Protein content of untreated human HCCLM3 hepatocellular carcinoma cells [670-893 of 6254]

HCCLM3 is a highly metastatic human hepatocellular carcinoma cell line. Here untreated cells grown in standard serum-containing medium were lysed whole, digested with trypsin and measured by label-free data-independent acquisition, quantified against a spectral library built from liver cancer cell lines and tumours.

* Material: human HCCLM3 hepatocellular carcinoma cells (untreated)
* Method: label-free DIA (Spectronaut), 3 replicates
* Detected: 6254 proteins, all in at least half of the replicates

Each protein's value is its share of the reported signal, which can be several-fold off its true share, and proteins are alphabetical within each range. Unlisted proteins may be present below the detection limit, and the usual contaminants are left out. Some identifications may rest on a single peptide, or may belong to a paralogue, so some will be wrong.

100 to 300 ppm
ABCE1 (ATP-binding cassette sub-family E member 1); ABHD12 (Lysophosphatidylserine lipase ABHD12); ACACA (Acetyl-CoA carboxylase 1); ACOT7 (Cytosolic acyl coenzyme A thioester hydrolase); ACTR3B (Actin-related protein 3B); AGAP1 (Arf-GAP with GTPase, ANK repeat and PH domain-containing protein 1); AGR2 (Anterior gradient protein 2 homolog); AHNAK (Neuroblast differentiation-associated protein AHNAK); API5 (Apoptosis inhibitor 5); ARHGEF1 (Rho guanine nucleotide exchange factor 1); ARMC10 (Armadillo repeat-containing protein 10); ARMCX1 (Armadillo repeat-containing X-linked protein 1); ARPC1A (Actin-related protein 2/3 complex subunit 1A); ARPC3 (Actin-related protein 2/3 complex subunit 3); ATP11A (Phospholipid-transporting ATPase IH); ATP5F1D (ATP synthase F(1) complex subunit delta, mitochondrial); BAX (Apoptosis regulator BAX); BLMH (Bleomycin hydrolase); BSG (Basigin); BZW1 (eIF5-mimic protein 2); CAPN1 (Calpain-1 catalytic subunit); CAPNS1 (Calpain small subunit 1); CAPZA2 (F-actin-capping protein subunit alpha-2); CAT (Catalase); CBX3 (Chromobox protein homolog 3); CC2D1B (Coiled-coil and C2 domain-containing protein 1B); CCAR2 (Cell cycle and apoptosis regulator protein 2).
CD63 (CD63 antigen); CDC37 (Hsp90 co-chaperone Cdc37); CDC42 (Cell division control protein 42 homolog); CHD4 (Chromodomain-helicase-DNA-binding protein 4); CMPK1 (UMP-CMP kinase); CNP (2',3'-cyclic-nucleotide 3'-phosphodiesterase); CPNE3 (Copine-3); CRYZ (Quinone oxidoreductase); CTBP2 (C-terminal-binding protein 2); CTSC (Dipeptidyl peptidase 1); CTSZ (Cathepsin Z); CYP27A1 (Sterol 26-hydroxylase, mitochondrial); DDB1 (DNA damage-binding protein 1); DDX21 (Nucleolar RNA helicase 2); DDX23 (Probable ATP-dependent RNA helicase DDX23); DDX43 (Probable ATP-dependent RNA helicase DDX43); DDX46 (Probable ATP-dependent RNA helicase DDX46); DECR1 (2,4-dienoyl-CoA reductase [(3E)-enoyl-CoA-producing], mitochondrial); DPYSL4 (Dihydropyrimidinase-related protein 4); DYNLL1 (Dynein light chain 1, cytoplasmic); DYNLL2 (Dynein light chain 2, cytoplasmic); DYNLRB1 (Dynein light chain roadblock-type 1); DZIP3 (E3 ubiquitin-protein ligase DZIP3); E2F6 (Transcription factor E2F6); ECHDC3 (Enoyl-CoA hydratase domain-containing protein 3, mitochondrial); EEIG2 (EEIG family member 2); EFHD2 (EF-hand domain-containing protein D2).
EHD1 (EH domain-containing protein 1); EIF3D (Eukaryotic translation initiation factor 3 subunit D); EIF3M (Eukaryotic translation initiation factor 3 subunit M); EIF4G2 (Eukaryotic translation initiation factor 4 gamma 2); ERO1A (ERO1-like protein alpha); ERP29 (Endoplasmic reticulum resident protein 29); ETF1 (Eukaryotic peptide chain release factor subunit 1); FARSB (Phenylalanine--tRNA ligase beta subunit); FGD4 (FYVE, RhoGEF and PH domain-containing protein 4); FH (Fumarate hydratase, mitochondrial); FIS1 (Mitochondrial fission 1 protein); FKBP1A (Peptidyl-prolyl cis-trans isomerase FKBP1A); FXR1 (RNA-binding protein FXR1); GCLC (Glutamate--cysteine ligase catalytic subunit); GDI1 (Rab GDP dissociation inhibitor alpha); GLB1 (Beta-galactosidase); GLRX3 (Glutaredoxin-3); GNA13 (Guanine nucleotide-binding protein subunit alpha-13); GNS (N-acetylglucosamine-6-sulfatase); GTF2I (General transcription factor II-I); HADHB (Trifunctional enzyme subunit beta, mitochondrial); HEXA (Beta-hexosaminidase subunit alpha); HIC2 (Hypermethylated in cancer 2 protein); HIGD1A (HIG1 domain family member 1A, mitochondrial); HLA-C (HLA class I histocompatibility antigen, C alpha chain); HMGA1 (High mobility group protein HMG-I/HMG-Y); HPGD (15-hydroxyprostaglandin dehydrogenase [NAD(+)]).
HTATIP2 (Protein HTATIP2); IER3IP1 (Immediate early response 3-interacting protein 1); IFT80 (Intraflagellar transport protein 80 homolog); IGF2BP3 (Insulin-like growth factor 2 mRNA-binding protein 3); IPO9 (Importin-9); IRAG2 (Inositol 1,4,5-triphosphate receptor associated 2); ITGA3 (Integrin alpha-3); ITGA6 (Integrin alpha-6); ITGB4 (Integrin beta-4); ITGB6 (Integrin beta-6); KPNA4 (Importin subunit alpha-3); LAMP2 (Lysosome-associated membrane glycoprotein 2); LARS1 (Leucine--tRNA ligase, cytoplasmic); LBR (Delta(14)-sterol reductase LBR); LGALS3BP (Galectin-3-binding protein); LMNB2 (Lamin-B2); LONP1 (Lon protease homolog, mitochondrial); LYPLA1 (Acyl-protein thioesterase 1); M6PR (Cation-dependent mannose-6-phosphate receptor); MACROH2A1 (Core histone macro-H2A.1); MAP4 (Microtubule-associated protein 4); MAPK1 (Mitogen-activated protein kinase 1); MCM5 (DNA replication licensing factor MCM5); ME1 (NADP-dependent malic enzyme); MFAP2 (Microfibrillar-associated protein 2); MT-ATP6 (ATP synthase F(0) complex subunit a); MT-ATP8 (ATP synthase F(0) complex subunit 8).
MTCH2 (Mitochondrial carrier homolog 2); MVP (Major vault protein); NANS (N-acetylneuraminate-9-phosphate synthase); NAPA (Alpha-soluble NSF attachment protein); NCEH1 (Neutral cholesterol ester hydrolase 1); NES (Nestin); NIBAN2 (Protein Niban 2); NOP2 (28S rRNA (cytosine(4447)-C(5))-methyltransferase); NOSTRIN (Nostrin); NPC1 (NPC intracellular cholesterol transporter 1); NPC2 (NPC intracellular cholesterol transporter 2); NPEPPS (Puromycin-sensitive aminopeptidase); NSF (Vesicle-fusing ATPase); NUDT21 (Cleavage and polyadenylation specificity factor subunit 5); NUP210 (Nuclear pore membrane glycoprotein 210); OTUB1 (Ubiquitin thioesterase OTUB1); PABPC4 (Polyadenylate-binding protein 4); PACSIN2 (Protein kinase C and casein kinase substrate in neurons protein 2); PAFAH1B2 (Platelet-activating factor acetylhydrolase IB subunit alpha2); PAFAH1B3 (Platelet-activating factor acetylhydrolase IB subunit alpha1); PARK7 (Parkinson disease protein 7); PARP1 (Poly [ADP-ribose] polymerase 1); PARP14 (Protein mono-ADP-ribosyltransferase PARP14); PC (Pyruvate carboxylase, mitochondrial); PCBD1 (Pterin-4-alpha-carbinolamine dehydratase); PDCD6 (Programmed cell death protein 6); PEPD (Xaa-Pro dipeptidase).
PGLS (6-phosphogluconolactonase); PGRMC2 (Membrane-associated progesterone receptor component 2); PHGDH (D-3-phosphoglycerate dehydrogenase); PMPCB (Mitochondrial-processing peptidase subunit beta); PPP2CA (Serine/threonine-protein phosphatase 2A catalytic subunit alpha isoform); PPP2CB (Serine/threonine-protein phosphatase 2A catalytic subunit beta isoform); PRDX4 (Peroxiredoxin-4); PRKCA (Protein kinase C alpha type); PSMA4 (Proteasome subunit alpha type-4); PSMA5 (Proteasome subunit alpha type-5); PSMB1 (Proteasome subunit beta type-1); PSMD2 (26S proteasome non-ATPase regulatory subunit 2); PSMD5 (26S proteasome non-ATPase regulatory subunit 5); PTPN1 (Tyrosine-protein phosphatase non-receptor type 1); RAB13 (Ras-related protein Rab-13); RAB14 (Ras-related protein Rab-14); RAB5A (Ras-related protein Rab-5A); RALA (Ras-related protein Ral-A); RANBP1 (Ran-specific GTPase-activating protein); RANGAP1 (Ran GTPase-activating protein 1); RASEF (Ras and EF-hand domain-containing protein); RBM25 (RNA-binding protein 25); RBM39 (RNA-binding protein 39); RBM8A (RNA-binding protein 8A); RHEB (GTP-binding protein Rheb); RNF213 (E3 ubiquitin-protein ligase RNF213); RPS11 (Small ribosomal subunit protein uS17).
RPS26 (Small ribosomal subunit protein eS26); RPS27L (Ribosomal protein eS27-like); RPS28 (Small ribosomal subunit protein eS28); RSL1D1 (Ribosomal L1 domain-containing protein 1); S100A2 (Protein S100-A2); SAE1 (SUMO-activating enzyme subunit 1); SAMM50 (Sorting and assembly machinery component 50 homolog); SAR1A (Small COPII coat GTPase SAR1A); SCCPDH (Saccharopine dehydrogenase-like oxidoreductase); SCFD1 (Sec1 family domain-containing protein 1); SERPINB1 (Leukocyte elastase inhibitor); SF3B1 (Splicing factor 3B subunit 1); SFXN1 (Sideroflexin-1); SH3TC1 (SH3 domain and tetratricopeptide repeat-containing protein 1); SLC25A12 (Electrogenic aspartate/glutamate antiporter SLC25A12, mitochondrial); SLC25A13 (Electrogenic aspartate/glutamate antiporter SLC25A13, mitochondrial); SLC7A5 (Large neutral amino acids transporter small subunit 1); SMAD2 (Mothers against decapentaplegic homolog 2); SMARCA5 (SWI/SNF-related matrix-associated actin-dependent regulator of chromatin subfamily A member 5); SMC3 (Structural maintenance of chromosomes protein 3); SNRNP200 (U5 small nuclear ribonucleoprotein 200 kDa helicase); SNRNP70 (U1 small nuclear ribonucleoprotein 70 kDa); SNRPA1 (U2 small nuclear ribonucleoprotein A'); SNRPD1 (Small nuclear ribonucleoprotein Sm D1); SNRPE (Small nuclear ribonucleoprotein E); SPCS3 (Signal peptidase complex subunit 3); SPR (Sepiapterin reductase).
SRC (Proto-oncogene tyrosine-protein kinase Src); SRI (Sorcin); SRM (Spermidine synthase); SRP9 (Signal recognition particle 9 kDa protein); SRRT (Serrate RNA effector molecule homolog); SRSF7 (Serine/arginine-rich splicing factor 7); SRSF8 (Serine/arginine-rich splicing factor 8); STRAP (Serine-threonine kinase receptor-associated protein); STT3A (Dolichyl-diphosphooligosaccharide--protein glycosyltransferase subunit STT3A); TASOR (Protein TASOR); TFG (Protein TFG); TM9SF3 (Transmembrane 9 superfamily member 3); TMEM123 (Porimin); TNPO1 (Transportin-1); TOMM6 (Mitochondrial import receptor subunit TOM6 homolog); TOP1 (DNA topoisomerase 1); TOP2A (DNA topoisomerase 2-alpha); TPD52L2 (Tumor protein D54); TPP1 (Tripeptidyl-peptidase 1); TPR (Nucleoprotein TPR); TPT1 (Translationally-controlled tumor protein); TUBB2B (Tubulin beta-2B chain); TUBB3 (Tubulin beta-3 chain); UBE2I (SUMO-conjugating enzyme UBC9); UBQLN1 (Ubiquilin-1); UGP2 (UTP--glucose-1-phosphate uridylyltransferase); UQCRB (Cytochrome b-c1 complex subunit 7).
UQCRFS1 (Cytochrome b-c1 complex subunit Rieske, mitochondrial); UQCRH (Cytochrome b-c1 complex subunit 6, mitochondrial); UQCRQ (Cytochrome b-c1 complex subunit 8); USP5 (Ubiquitin carboxyl-terminal hydrolase 5); VARS1 (Valine--tRNA ligase); VPS39 (Vam6/Vps39-like protein); XPO1 (Exportin-1); YARS1 (Tyrosine--tRNA ligase, cytoplasmic).